Title: Danio rerio asah1a (Acid ceramidase)

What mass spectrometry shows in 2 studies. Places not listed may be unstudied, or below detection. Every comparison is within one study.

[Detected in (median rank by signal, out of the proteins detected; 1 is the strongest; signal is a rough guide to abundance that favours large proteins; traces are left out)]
• PAC2 cells [no. 3600 of 6400 (1 study)]
• larval trunk [no. 3500 of 5700 (1 study)]

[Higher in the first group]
• zebrafish PAC2 embryonic cell line cultured cells; day 28 (late stationary phase) vs day 4 (early exponential phase): 1.7-fold (n=3)